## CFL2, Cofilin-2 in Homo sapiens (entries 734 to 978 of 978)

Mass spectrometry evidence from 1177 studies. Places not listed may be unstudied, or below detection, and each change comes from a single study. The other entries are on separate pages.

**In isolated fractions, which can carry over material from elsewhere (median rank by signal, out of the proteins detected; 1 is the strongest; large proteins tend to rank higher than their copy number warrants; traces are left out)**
  HEK293 cells, soluble fraction  #1000 of 4300 (1 study)
  PC-3 cells, extracellular vesicles  #960 of 3600 (1 study)
  HEK293F cells, microsomes  #960 of 3500 (1 study)
  vascular smooth muscle cells, extracellular vesicles  #1000 of 3900 (1 study)
  NBL-S cells, plasma membrane  #1200 of 4800 (1 study)
  hippocampus, RIPA buffer extract  #1100 of 4200 (1 study)
  liver, microsomes  #1100 of 3800 (1 study)
  MDA-MB-231 cells, membranes  #1100 of 4300 (1 study)
  neuroblastoma xenograft, plasma membrane  #1200 of 4300 (1 study)
  retina, RIPA buffer extract  #1300 of 4600 (1 study)
  IMR-90 cells, insoluble fraction  #1800 of 7300 (1 study)
  angular gyrus, sarkosyl-insoluble fraction  #2200 of 7500 (1 study)

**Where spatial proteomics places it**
  cytoplasm  MRC-5 cells, fibroblasts
  actin cytoskeleton  U2OS cells, HEK293 cells
  cytosol  U2OS cells, HFFF2 cells, A549 cells

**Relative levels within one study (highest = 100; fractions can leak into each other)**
  pleura cancer cell lines 100, thyroid cancer cells 82, soft tissue cancer cell lines 65, autonomic ganglia cancer cell lines 62, down to haematopoietic and lymphoid cancer cell lines 8
  hCMEC/D3 cells plasma membrane 100, hCMEC/D3 cells crude membranes 82, HBMEC/ciB cells plasma membrane 65, HBMEC/ciB cells crude membranes 49
  BT-549 cells 100, HCC1954 cells 87, HCC1569 cells 74, HCC1937 cells 59, down to HCC70 cells 45
  HCC38 cells 100, MDA-MB-157 cells 98, T47D cells 77, CAL-51 cells 74, down to MCF7 cells 41
  BT-549 cells 100, MDA-MB-231 cells 89, HCC1937 cells 80, SUM185PE cells 69, down to MDA-MB-453 cells 28
  cortical neurons 100, neural progenitor cells 91, induced pluripotent stem cells 17
  hepatocytes 100, hepatic stellate cells 81, liver sinusoidal endothelial cells 40, Kupffer cells 8
  foreskin fibroblasts 100, embryoid bodies 22, induced pluripotent stem cells 16
  RKO cells 100, induced pluripotent stem cells 57, HT-29 cells 50
  foreskin fibroblasts 100, embryoid bodies 29, embryonic stem cells 19
  foreskin fibroblasts 100, embryoid bodies 29, embryonic stem cells 21
  RPMI-7951 cells 100, SH-4 cells 78, SK-MEL-1 cells 77, SK-MEL-3 cells 65, down to A375 cells 45
  MN-60 cells 100, TANOUE cells 97, 697 cells 67, CCRF-SB cells 62, down to MOLT-14 cells 28
  COR-L24 cells 100, SU.86.86 cells 31, TT cells 30, KYSE-270 cells 7
  foreskin fibroblasts 100, 2102Ep cells 14
  spinal cord 100, dorsal subventricular zone 77, medial ganglionic eminence 73, cerebral cortex 51, down to cerebellar white matter 47
  HFE cells 100, MKN cells 28
  HUVEC 100, iPSC-derived endothelial cells 88, induced pluripotent stem cells 5
  fractions of trophectoderm stem cells: extracellular vesicles 100, whole 50
  HEK293T cells 100, SK-N-AS cells 93, CAL-33 cells 57, Jurkat cells 2
  adipocytes 100, white adipose tissue 93, stromal vascular fraction 31
  RPE1 cells 100, U2OS cells 98, HEK293T cells 43, HCT116 cells 35
  HepG2 cells 100, HLE cells 94, HLF cells 78, PLC/PRF/5 cells 68, down to HuH-6 cells 8
  SK-MEL-147 cells 100, NCI-H1975 cells 83, NCI-H2030 cells 79, BLM cells 72, down to K562 cells 7
  lung cancer cell lines culture medium 100, cancer-associated fibroblasts culture medium 91, colorectal cancer cell lines culture medium 52, pancreatic cancer cell lines culture medium 51
  SW1990 cells 100, PANC-1 cells 93, MIA PaCa-2 cells 65, Panc 10.05 cells 62, down to AsPC-1 cells 10
  GAMG cells 100, HepG2 cells 86, HEK293 cells 40, A549 cells 38, down to Jurkat cells 2
  HepG2 cells 100, HLE cells 94, HLF cells 78, PLC/PRF/5 cells 68, down to Huh-6 cells 8
  pancreatic stellate cells 100, PANC-1 and stellate cell co-culture 61, PANC-1 cells 48
  pancreatic stellate cells 100, PANC-1 and stellate cell co-culture 41, PANC-1 cells 38
  KURAMOCHI cells 100, ES-2 cells 63, JHOC-5 cells 51, SK-OV-3 cells 50, down to CaOV3 cells 13
  gastric tumor stroma 100, gastric tumor tissue immune cells 25
  fractions of HEK293T cells: whole 100, microsomes 74, REEP5-positive ER membrane vesicles 53
  fractions of HEK293T cells: whole 100, microsomes 63, SEC61b-positive ER membrane vesicles 35
  fractions of aorta: whole extract 100, heparin cation exchange peak 34, anion exchange late peak 14
  fractions of MDA-MB-231 cells: large extracellular vesicles 100, motile vesicles 66, blebbisomes 60, small extracellular vesicles 36

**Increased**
  human 22Rv1 prostate cancer cells; PeS-9 (4 µM, 48 h) vs DMSO vehicle: 1.5-fold (n=3)
  human A375 melanoma cells; vemurafenib (24 h) vs untreated: 2-fold (n=3)
  human acute myeloid leukaemia cells; TGS1 knockdown vs control shRNA: 1.7-fold (n=3)
  extracellular vesicles isolated from human amniotic fluid; term vs second trimester gestation: 2.8-fold (n=6)
  human Calu-3 cells; SARS-CoV-2 infection (24 h) vs mock: 1.5-fold (n=3)
  human cerebral organoids derived from stem cells; day 43 vs day 0 of differentiation: 1.8-fold (n=4)
  human cerebral organoids derived from stem cells; day 70 vs day 0 of differentiation: 2.1-fold (n=4)
  human cerebral organoids derived from stem cells; day 120 vs day 0 of differentiation: 2.2-fold (n=4)
  differentiated epithelial cells of human colon organoids grown in vitro vs stem cells of human colon organoids grown in vitro; differentiated cells vs stem cells: 1.5-fold (n=3)
  10-week cortical organoids differentiated from human induced pluripotent stem cells vs human induced pluripotent stem cells (UCLiOO017-A-1 line); cortical organoids (IDMA medium) vs undifferentiated iPSCs: 4.3-fold (n=3)
  10-week cortical organoids differentiated from human induced pluripotent stem cells vs human induced pluripotent stem cells (UCLiOO017-A-1 line); cortical organoids (BrainPhys medium) vs undifferentiated iPSCs: 6.3-fold (n=3)
  human DLD-1 colorectal cancer cells; miR-497-5p mimic vs negative control mimic: 1.7-fold (n=3)
  embryoid bodies differentiated from human H9 embryonic stem cells vs human H9 embryonic stem cells; embryoid body differentiation vs undifferentiated stem cells: 1.5-fold (n=3)
  FACS-sorted erythroid cells from in vitro differentiation of human CD34+ hematopoietic stem and progenitor cells; polychromatophilic stage vs late basophilic stage: 8.1-fold (n=4)
  esophageal biopsies from humans; Barrett's esophagus vs normal esophagus: 2.7-fold (n=5)
  human HCC827 lung adenocarcinoma cells; gefitinib-resistant HCC827/GR vs parental HCC827: 2.5-fold (n=3)
  extracellular vesicles from human HEK-293T cells; TSPAN2 overexpression vs CD63 overexpression: 2.4-fold (n=3)
  human induced pluripotent stem cells undergoing hepatogenic differentiation; day 12 of hepatogenic differentiation vs day 0 undifferentiated: 4.6-fold (n=4)
  human induced pluripotent stem cells undergoing hepatogenic differentiation; day 12 of HC3X differentiation vs day 0 undifferentiated: 5.3-fold (n=4)
  human induced pluripotent stem cells undergoing hepatogenic differentiation; day 20 of HC3X differentiation vs day 0 undifferentiated: 5.7-fold (n=4)
  human Huh7.5 hepatoma cells transduced with lentivirus; Zika virus infection vs mock, in empty-vector control cells: 1.8-fold (n=4)
  human IMR-32 neuroblastoma cells stably transduced with shRNA lentivirus; PHLDA1 silencing vs control shRNA: 1.5-fold (n=5)
  proliferative early-passage human IMR90 lung fibroblasts; Inflachromene (5 days) vs untreated: 1.6-fold (n=3)
  human hiPSC-derived Ngn2-induced neurons vs human hiPSCs; Ngn2-induced neurons (18 days) vs hiPSCs: 3.5-fold (n=2)
  human iPSC-derived NGN2-induced glutamatergic neurons; differentiation time point 10 vs time point 1: 3.9-fold (n=2)
  H9 human embryonic stem cells differentiating into induced neurons by NGN2 induction; day 1 vs day 0 of neuronal differentiation: 2.3-fold (n=2)
  H9 human embryonic stem cells differentiating into induced neurons by NGN2 induction; day 2 vs day 0 of neuronal differentiation: 3.4-fold (n=2)
  H9 human embryonic stem cells differentiating into induced neurons by NGN2 induction; day 4 vs day 0 of neuronal differentiation: 5.1-fold (n=2)
  H9 human embryonic stem cells differentiating into induced neurons by NGN2 induction; day 6 vs day 0 of neuronal differentiation: 6.3-fold (n=2); this study has 3 more such comparisons
  human iPSC-derived NGN2-induced glial-free excitatory neurons (igNeurons) differentiated from iPSCs; 9 days of differentiation vs undifferentiated iPSCs: 7.4-fold (n=3)
  human iPSC-derived NGN2-induced glial-free excitatory neurons (igNeurons) differentiated from iPSCs; day 40 neurons vs undifferentiated iPSCs: 10-fold (n=3)
  human iPSC-derived cells carrying doxycycline-inducible NGN2, cultured feeder-free; day 7 of neuronal induction vs undifferentiated iPSCs: 2.5-fold (n=3)
  human iPSC-derived cells carrying doxycycline-inducible NGN2, cultured feeder-free; day 14 of neuronal induction vs undifferentiated iPSCs: 2.4-fold (n=3)
  decellularized extracellular matrix deposited by iPSC-derived cardiac fibroblasts; pro-fibrotic conditions (no bFGF, higher seeding density) vs control (bFGF): 2.8-fold (n=3)
  human iPSC-derived cardiomyocytes; day 60 vs day 5 of maturation, wild type: 17-fold (n=3)
  human iPSC-derived cardiomyocytes; day 60 vs day 5 of maturation, cTnC D65A mutant: 3.2-fold (n=3)
  human iPSC-derived endothelial cells vs human induced pluripotent stem cells; iPSC-derived endothelial cells (day 21) vs undifferentiated iPSCs: 13-fold (n=3)
  human induced pluripotent stem cells differentiated into keratinocytes in culture; day 17 of differentiation vs day 0: 1.6-fold (n=5)
  human KOLF2.1J iPSCs differentiated into neurons in culture; day 3 of neuronal differentiation vs undifferentiated iPSCs: 2.4-fold (n=5)
  human KOLF2.1J iPSCs differentiated into neurons in culture; day 7 of neuronal differentiation vs undifferentiated iPSCs: 3.9-fold (n=5)
  human KOLF2.1J iPSCs differentiated into neurons in culture; day 10 of neuronal differentiation vs undifferentiated iPSCs: 6.3-fold (n=5)
  human KOLF2.1J iPSCs differentiated into neurons in culture; day 14 of neuronal differentiation vs undifferentiated iPSCs: 7.1-fold (n=5); this study has 2 more such comparisons
  human NGN3-inducible iPSC-derived neurons (NGN3m line) differentiated in culture; day 1 vs day 0 of doxycycline-induced NGN3 differentiation: 1.9-fold (n=3)
  human NGN3-inducible iPSC-derived neurons (NGN3m line) differentiated in culture; day 3 vs day 0 of doxycycline-induced NGN3 differentiation: 3.2-fold (n=3)
  human NGN3-inducible iPSC-derived neurons (NGN3m line) differentiated in culture; day 5 vs day 0 of doxycycline-induced NGN3 differentiation: 2.9-fold (n=3)
  human Ff-I01 iPSCs differentiated into hepatocyte-like cells in 2D culture; day 17 of differentiation vs day 0 iPSCs: 1.7-fold (n=2)
  human Ff-I01 iPSCs differentiated into hepatocyte-like cells in 2D culture; day 21 of differentiation vs day 0 iPSCs: 3-fold (n=3)
  human K562 chronic myeloid leukemia cells and their imatinib-resistant derivative ImR; imatinib-resistant ImR vs parental K562, both drug-free: 1.6-fold (n=4)
  immortalized human KM155C25 skeletal muscle satellite cells; differentiation day 1 (24 h) vs proliferating myoblasts (day -1): 1.4-fold (n=3)
  immortalized human KM155C25 skeletal muscle satellite cells; differentiation day 2 (48 h) vs proliferating myoblasts (day -1): 1.5-fold (n=3)
  immortalized human KM155C25 skeletal muscle satellite cells; differentiation day 3 (72 h) vs proliferating myoblasts (day -1): 1.8-fold (n=3)
  immortalized human KM155C25 skeletal muscle satellite cells; differentiation day 4 (96 h) vs proliferating myoblasts (day -1): 1.9-fold (n=3)
  fresh-frozen tumour tissue from patients with liver or bile duct cancers; hepatocellular carcinoma vs intrahepatic cholangiocarcinoma on normal liver: 1.8-fold (n=6)
  human LM3 hepatocellular carcinoma cells; MALAT1 knockdown vs negative control: 2-fold (n=3)
  human MCF10A cells; TGF-β1 (10 days) vs untreated: 1.5-fold (n=2)
  human MDA-MB-231 breast cancer cells; palbociclib (7 days) vs DMSO, in serum-containing medium: 1.7-fold (n=2)
  human MDA-MB-231 breast cancer cells; palbociclib (7 days) vs DMSO, serum-free medium for the last 24 h: 1.6-fold (n=3)
  serum-free culture medium of human MDA-MB-231 breast cancer cells; palbociclib (7 days) vs DMSO: 1.5-fold (n=3)
  human MHH-ES-1 Ewing sarcoma cells with doxycycline-inducible EWSR1-FLI1 shRNA; doxycycline-induced EWSR1-FLI1 knockdown vs untreated: 1.5-fold (n=3)
  human MM.1S multiple myeloma cells; E14 (1 µM, 18 h) vs DMSO: 1.6-fold (n=4)
  human MO3.13 oligodendroglial cell line; PMA (96 h) vs untreated: 2.7-fold (n=3)
  human MO3.13 oligodendroglial cell line; PMA vs untreated: 2.2-fold (n=3)
  human iPSC-derived patterned motor neurons; differentiation time point 10 vs time point 1: 4.7-fold (n=2)
  primary human myotubes differentiated in culture from skeletal muscle myoblasts in serum-free medium; IGF1 supplementation vs none, day 5 of differentiation: 1.6-fold (n=4)
  primary human myotubes differentiated in culture from skeletal muscle myoblasts in serum-free medium; day 10 vs day 1 of differentiation, without IGF1: 1.6-fold (n=4)
  primary human myotubes differentiated in culture from skeletal muscle myoblasts in serum-free medium; day 10 vs day 1 of differentiation, with IGF1: 1.7-fold (n=4)
  neural progenitor cells differentiated from human induced pluripotent stem cells vs human induced pluripotent stem cells; neural progenitor cells vs pluripotent stem cells: 5.3-fold (n=6)
  hSYN1::dTomato-positive cells FACS-sorted from telencephalic organoids grown from human H9 dual reporter stem cells; day 120 vs day 40 in hSYN1::dTomato+ neurons: 1.4-fold (n=3)
  human PANC-1 pancreatic cancer cells; RMC-7977 (168 h) vs DMSO: 1.5-fold (n=3)
  pancreatic cells differentiated in vitro from human embryonic stem cell line HUES8; day 59 duct-like organoids vs day 13 pancreatic progenitors: 1.4-fold (n=3)
  human PC3 prostate cancer cells vs human RWPE-1 benign prostate epithelial cells; PC3 prostate cancer cells vs benign RWPE-1 cells, both in MEM: 2.6-fold (n=3)
  human SH-SY5Y neuroblastoma cells infected with Trypanosoma cruzi; ST8Sia2 siRNA silencing vs transfection reagent alone, both infected with T. cruzi: 1.9-fold (n=3)
  human pluripotent stem cells differentiating into cerebral organoids; 8 days vs 0 min of differentiation: 2-fold (n=4)
  human SUM159 breast cancer cells; MZ1-resistant vs parental: 2.2-fold (n=4)
  culture supernatant of human THP-1 cells; TNF plus cycloheximide (24 h) vs before treatment: quantified only in 24 h (n=4)
  human naive pluripotent stem cells differentiated in 2D culture toward trophectoderm; 2% DMSO vs N2B27 medium without DMSO: 2.4-fold
  human UM-Chor1 chordoma cells expressing Cas9; TBXT-inhibiting DARPin D4 vs control DARPin E3_5, both with non-targeting sgRNA: 1.6-fold (n=3)
  human UM-Chor1 chordoma cells expressing Cas9; TBXT-inhibiting DARPin D4 vs control DARPin E3_5, both with IGFBP3 knockout: 1.6-fold (n=3)

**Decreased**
  primary human brain astrocytes cultured from healthy cortical tissue; HIV-1 and SARS-CoV-2 co-infection vs mock: 1.5-fold (n=3)
  primary B cells isolated from human peripheral blood and cultured; EBV infection (4 days) vs uninfected: 1.8-fold (n=3)
  primary B cells isolated from human peripheral blood and cultured; EBV infection (7 days) vs uninfected: 2-fold (n=3)
  primary B cells isolated from human peripheral blood and cultured; EBV infection (14 days) vs uninfected: 1.9-fold (n=3)
  human bone marrow-derived mesenchymal stromal cells expanded in culture; adipogenic differentiation (14 days) vs undifferentiated: 2.3-fold (n=5)
  surgically resected breast tissue from patients with triple-negative breast cancer; triple-negative breast tumor vs matched adjacent non-tumor tissue: 2.8-fold (n=9)
  human carotid artery tissue; atheromatous plaque vs healthy artery: quantified only in Healthy (n=5)
  human CHLA-10 Ewing sarcoma cells with doxycycline-inducible EWSR1-FLI1 shRNA; doxycycline-induced EWSR1-FLI1 knockdown vs untreated: 1.6-fold (n=3)
  colon tissue from colorectal cancer patients; colorectal cancer tumor vs adjacent normal tissue: 2.5-fold (n=45)
  colorectal adenocarcinoma tissue of colorectal cancer patients vs colonic mucosa of colorectal cancer patients; colorectal adenocarcinoma vs matched benign colonic mucosa: 2.5-fold (n=15)
  normal human dermal fibroblasts cultured in vitro; conversion into adipocyte-like cells vs non-converted fibroblasts: 1.9-fold (n=6)
  human EW-22 Ewing sarcoma cells with doxycycline-inducible EWSR1-FLI1 shRNA; doxycycline-induced EWSR1-FLI1 knockdown vs untreated: 1.5-fold (n=3)
  human EW-7 Ewing sarcoma cells with doxycycline-inducible EWSR1-FLI1 shRNA; doxycycline-induced EWSR1-FLI1 knockdown vs untreated: 1.9-fold (n=3)
  human HCCLM3 hepatocellular carcinoma cells; TGFB1 (10 ng/mL, 48 h) vs untreated: 1.7-fold (n=3)
  mitoplasts from human HEK293 cells; ATPAF1, ATPAF2 and FMC1 triple knockout vs wild type: 1.7-fold (n=2)
  human hematopoietic stem cells cultured ex vivo; day 11 vs day 7 of culture: quantified only in Day 7 (n=4)
  human HFF-1 foreskin fibroblasts; HCMV infection (48 h) vs mock, in wild-type cells: 1.7-fold (n=4)
  human HFF-1 foreskin fibroblasts; HCMV infection (72 h) vs mock, in wild-type cells: 1.7-fold (n=4)
  human HFFF-TERT fibroblasts; MG132 (from 2 h after infection) vs no MG132, in vaccinia virus infection at 12 h: 1.3-fold (n=3)
  human HT29 colorectal cancer cells; PHD2 and GSTP1 double knockout vs control: 1.6-fold (n=3)
  human Huh7 hepatoma cells; MERS-CoV infection (24 h) vs mock: 1.4-fold (n=3)
  human induced pluripotent stem cells 201B7 vs human dermal fibroblasts HDF1388 in culture; iPSC 201B7 vs parental dermal fibroblasts: 16-fold (n=3)
  infrarenal abdominal aorta tissue from human adults; aneurysm tissue without thrombus vs control aorta: 7.2-fold (n=5)
  small extracellular vesicles from the supernatant of human iPSC-derived astrocytes; TNFα and IL-1β stimulation (14 days) vs unstimulated: 1.6-fold (n=5)
  human Ff-I01 iPSCs differentiated into hepatocyte-like cells in 2D culture; day 7 of differentiation vs day 0 iPSCs: 1.9-fold (n=3)
  human Ff-I01 iPSCs differentiated into hepatocyte-like cells in 2D culture; day 9 of differentiation vs day 0 iPSCs: 1.7-fold (n=3)
  human Ff-I01 iPSCs differentiated into hepatocyte-like cells in 2D culture; day 11 of differentiation vs day 0 iPSCs: 1.5-fold (n=3)
  human jejunal enteroids derived from adult stem cells; basal-out suspension culture vs Matrigel culture, both in differentiation medium for 6 days: 2.8-fold (n=4)
  liver tissue from patients with hepatocellular carcinoma; hepatocellular carcinoma tumor vs adjacent non-tumor tissue: 2.6-fold (n=124)
  liver tissue of hepatocellular carcinoma patients; hepatocellular carcinoma tumor vs matched adjacent non-tumor tissue: 2.3-fold (n=8)
  formalin-fixed paraffin-embedded liver tissue from patients with hepatocellular carcinoma; lymphocyte-rich hepatocellular carcinoma vs adjacent normal tissue: 1.8-fold (n=13)
  immune cell-depleted cell pellets (tumor, hepatocyte and stromal cells) from liver tissue of patients with hepatocellular carcinoma; hepatocellular carcinoma tumor vs adjacent non-tumorous liver: 3.1-fold (n=29)
  human LNCaP prostate cancer cells grown in 2D culture; apalutamide-resistant vs parental: 2.2-fold (n=3)
  human LNCaP prostate cancer cells grown as 3D organoids in matrix; apalutamide-resistant vs parental: 1.6-fold (n=4)
  lung tissue of non-small cell lung cancer patients; lung tumor vs normal tumor-adjacent tissue: 2.5-fold (n=25)
  human PC-3 prostate cancer cells; long-term zinc treatment vs untreated: 1.7-fold (n=3)
  human POE Ewing sarcoma cells with doxycycline-inducible EWSR1-FLI1 shRNA; doxycycline-induced EWSR1-FLI1 knockdown vs untreated: 1.7-fold (n=3)
  human RH-1 Ewing sarcoma cells with doxycycline-inducible EWSR1-FLI1 shRNA; doxycycline-induced EWSR1-FLI1 knockdown vs untreated: 1.7-fold (n=3)
  full-thickness skin biopsies from leg wounds of healthy older adults; 2 days after wounding vs 1 day after wounding: 1.7-fold (n=14)
  full-thickness skin biopsies from leg wounds of healthy older adults; 7 days after wounding vs 1 day after wounding: 2-fold (n=14)
  human SKOV3-IP1 ovarian cancer cells; 500 nM decitabine vs untreated: 1.7-fold (n=3)
  human SW1222 colorectal cancer cells; hypoxia vs normoxia, both at pH 7.4: 1.9-fold (n=3)
  human SW620 colorectal adenocarcinoma cells vs human SW480 colorectal adenocarcinoma cells; SW620 vs SW480 cells: 3.1-fold (n=3)

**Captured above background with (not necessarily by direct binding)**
  anti-FLAG pull-downs from human HEK-293 cells; MAGOH-Δ37 pull-down vs anti-FLAG control: 2.1-fold (n=3)
  anti-FLAG pull-downs from human HEK293T cells; induced MC089-FLAG pull-down vs empty vector pull-down: 3.6-fold (n=4)
  GFP-Trap pull-downs from human dermal microvascular endothelial HMEC cells; Coronin 1B-GFP pull-down vs GFP alone: quantified only in Coro1B-GFP (n=4)
  anti-AAK1 immunoprecipitates from human hTERT RPE1 cells; anti-AAK1 IP from wild-type vs AAK1 knockout cells: 16-fold (n=4)
  biotin-neutravidin enrichments of photo-crosslinked, clicked proteins from human SJSA-1 osteosarcoma cells; probe PP-2 vs parent compound without probe: quantified only in probe (n=4)

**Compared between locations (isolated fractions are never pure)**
  Homo sapiens; embryonal carcinoma cells vs foreskin fibroblasts: 5.3-fold lower (n=3)
  Homo sapiens; primary adipocytes vs stromal vascular fraction: 3.1-fold higher (n=7)
  guanidine-HCl extracts of thoracic aortic aneurysm tissue from patients; anion exchange late peak vs protein extract: 3.9-fold lower (n=3)
  guanidine-HCl extracts of thoracic aortic aneurysm tissue from patients; anion exchange early peak vs protein extract: 4.9-fold lower (n=3)
  guanidine-HCl extracts of thoracic aortic aneurysm tissue from patients; heparin cation exchange peak vs protein extract: 3-fold lower (n=4)
  extracellular vesicles isolated by density gradient from postmortem brain tissue of individuals with Alzheimer's disease; density fraction 7 (mitochondria-enriched EVs) vs fraction 4 (endo-lysosomal-enriched EVs): 1.8-fold lower (n=8)
  extracellular vesicles isolated by density gradient from postmortem brain tissue of individuals with Alzheimer's disease; density fraction 8 vs fraction 1: 2.4-fold lower (n=5)
  Homo sapiens culture medium; CAF secretome vs colorectal cancer cell secretome: 1.8-fold higher (n=9)
  Homo sapiens CD4+ T cells; nucleus vs cytosol, resting cells: 1.6-fold lower (n=3)
  Homo sapiens CD4+ T cells; membrane/organelle fraction vs cytosol, resting cells: 2-fold lower (n=3)
  cortical brain tissue of healthy adult humans; isolated cerebral vessels vs bulk cortical tissue: 5.4-fold lower (n=4)
  Homo sapiens cultured cells; nucleus vs cytoplasm in mock-infected cells: 1.8-fold higher (n=4)
  Homo sapiens; cultured fibroblasts vs cultured keratinocytes: 14-fold higher (n=5)
  Homo sapiens; embryonic stem cells vs foreskin fibroblasts: quantified only in Fibroblasts (n=3)
  laser-capture microdissected formalin-fixed lung tissue from humans; epithelium overlying fibroblastic foci vs IPF alveoli: 1.9-fold lower (n=11)
  Homo sapiens; fibroblasts vs embryonic stem cells: 8.3-fold higher (n=3)
  laser-capture microdissected formalin-fixed lung tissue from humans; fibroblastic foci vs IPF alveoli: 2.3-fold higher (n=12)
  Homo sapiens; fibroblasts vs iPSCs: 6-fold higher (n=3)
  Homo sapiens; foreskin fibroblasts vs H9 embryonic stem cells: 5.1-fold higher (n=3)
  Homo sapiens; foreskin fibroblasts vs HS980 embryonic stem cells: 4.6-fold higher (n=3)
  Homo sapiens foreskin fibroblasts; nuclear vs cytoplasmic fraction, mock-infected: 1.6-fold higher (n=3)
  Homo sapiens plasma membrane; HBMEC/ciB vs hCMEC/D3 plasma membrane: 1.5-fold lower (n=3)
  Homo sapiens HEK293F cells; nuclear fraction vs cytoplasmic fraction: 1.7-fold lower (n=4)
  human HEK293T cells expressing cleavable epitope-tagged REEP5; microsomes vs cell lysate: 1.4-fold lower (n=3)
  human HEK293T cells expressing cleavable epitope-tagged SEC61b; microsomes vs cell lysate: 1.5-fold lower (n=3)
  Homo sapiens; HepG2 cells vs PH5CH hepatocytes: 1.6-fold higher (n=3)
  Homo sapiens; HLE cells vs PH5CH hepatocytes: 1.5-fold higher (n=3)
  Homo sapiens; HUVECs vs iPSCs: 17-fold higher (n=3)
  Homo sapiens; hiPS cells vs HEK293 cells, both carrying inducible KRAB-dCas9: 4.3-fold lower (n=3)
  Homo sapiens iPSC-derived cortical neurons; neurites vs somata, wild-type ZNF804A: 4.1-fold higher (n=5)
  Homo sapiens; KURAMOCHI vs OVSAHO cells: 3.1-fold higher (n=6)
  Homo sapiens; KURAMOCHI vs NIHOVCAR3 cells: 2-fold higher (n=6)
  Homo sapiens; KURAMOCHI vs CAOV3 cells: 7-fold higher (n=6)
  Homo sapiens; liver sinusoidal endothelial cells vs hepatocytes: 2.3-fold lower (n=3)
  Homo sapiens; MCF-7 vs HEK293 cells: 5.5-fold lower (n=3)
  extracellular vesicles from human MDA-MB-231 breast cancer cells; MoVes vs small EVs: 1.9-fold higher (n=3)
  Homo sapiens; hSYN1::dTomato+ neurons vs SOX2::EGFP+ progenitors at day 60: 1.3-fold lower (n=3)
  Homo sapiens; ductal organoids vs exocrine tissue: 6.6-fold lower (n=2)
  Homo sapiens; RKO cells vs iPSCs: 1.7-fold higher (n=3)
  Homo sapiens; SCC-25 cells vs HSC-6 cells: 2.8-fold higher (n=3)
  Homo sapiens; skull vs pelvis: 1.9-fold higher (n=15)
  Homo sapiens; skull vs vertebra: 1.9-fold higher (n=15)
  Homo sapiens trophectoderm stem cells; extracellular vesicles vs whole cell lysate: 2.1-fold higher (n=6)
  Homo sapiens; whole adipose tissue vs stromal vascular fraction: 2.9-fold higher (n=7)
  laser-microdissected formalin-fixed post-mortem human brain tissue; white matter vs cortex in control brain: 6.1-fold higher (n=3)

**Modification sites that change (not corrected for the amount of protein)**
  K30 acetylation (Q9Y281): human HAP1 cells; HDAC3 knockout with catalytically inactive HDAC3 vs wild type: 1.5-fold lower (n=3)
  K44 acetylation (Q9Y281): human HAP1 cells; HDAC3 knockout with catalytically inactive HDAC3 vs wild type: 1.4-fold lower (n=3)
  S24 and/or T25 phosphorylation (Q9Y281): human skin-derived mast cells cultured from skin; SCF (8 min) vs untreated: 1.9-fold higher (n=3)
  S24 and/or T25 phosphorylation (Q9Y281): human skin-derived mast cells cultured from skin; SCF (30 min) vs untreated: 2.1-fold higher (n=3)
  S24 and/or T25 phosphorylation (Q9Y281): human skin-derived mast cells cultured from foreskin tissue; SCF (8 min) vs untreated: 1.9-fold higher (n=3)
  S24 and/or T25 phosphorylation (Q9Y281): human skin-derived mast cells cultured from foreskin tissue; SCF (30 min) vs untreated: 2.1-fold higher (n=3)
  S3 phosphorylation (Q9Y281): human 59M ovarian cancer cells; CT45 siRNA vs control siRNA, carboplatin: 1.6-fold lower (n=4)
  S3 phosphorylation (Q9Y281): human BL-2 Burkitt lymphoma cells; 30 min anti-IgM stimulation vs unstimulated, both with DMSO solvent: 1.6-fold lower (n=2)
  S3 phosphorylation (Q9Y281): human H1975 lung adenocarcinoma cells; osimertinib-resistant AZR3 vs sensitive parental, both treated with 50 nM osimertinib for 1 h: 1.9-fold higher (n=3)
  S3 phosphorylation (Q9Y281): human H1975 lung adenocarcinoma cells; osimertinib-resistant AZR4 vs sensitive parental, both treated with 50 nM osimertinib for 1 h: 2.3-fold higher (n=3)
  S3 phosphorylation (Q9Y281): human foreskin fibroblast HFF-1 cells; monkeypox virus infection (24 h) vs mock: 2-fold lower (n=5)
  S3 phosphorylation (Q9Y281): human OVCAR5 ovarian cancer cells; cisplatin for 24 h vs untreated, V5 control cells: quantified only in V5 cisplatin 24h (n=4)
  S3 phosphorylation (Q9Y281): human OVCAR5 ovarian cancer cells; cisplatin for 24 h vs untreated, V5-CT45 cells: quantified only in CT45 cisplatin 24h (n=4)
  S3 phosphorylation (Q9Y281): human retinal pigment epithelial cells; USP7 inhibitor (4 h) vs untreated: 1.8-fold higher (n=2)
  S3 phosphorylation (Q9Y281): human retinal pigment epithelial cells; okadaic acid vs untreated: 1.4-fold lower (n=3)
  S3 phosphorylation (Q9Y281): human RPE1 epithelial cells; DYRK1B-SFB overexpression (doxycycline, 36 h) vs DYRK1B control line: 2.8-fold higher (n=2)
  S3 phosphorylation (Q9Y281): human RPE-1 retinal pigment epithelial cells; DYRK1A(WT)-SFB overexpression vs parental: 4.1-fold higher (n=4)
  S3 phosphorylation (Q9Y281): human RPE-1 retinal pigment epithelial cells; kinase-dead DYRK1A(K188R)-SFB vs wild-type DYRK1A-SFB overexpression: 3.1-fold lower (n=4)
  S3 phosphorylation (Q9Y281): human pluripotent stem cells differentiating into cerebral organoids; 4 days vs 0 min of differentiation: 1.6-fold higher (n=4)
  S3 phosphorylation (Q9Y281): human pluripotent stem cells differentiating into cerebral organoids; 8 days vs 0 min of differentiation: 3.3-fold higher (n=4)
  S3 phosphorylation (Q9Y281): human SW-480 colorectal adenocarcinoma cells; LB-100 (4 µM, 12 h) vs untreated: 2.1-fold higher (n=4)
  S3 phosphorylation (Q9Y281): human T24 bladder cancer cells; hypoxia and glucose deprivation vs normoxia and glucose-replete: 4.2-fold lower (n=3)
  T6 phosphorylation (Q9Y281): human cardiac myocytes (HCM) in culture; 10% serum (10 min) vs untreated: 1.6-fold lower (n=4)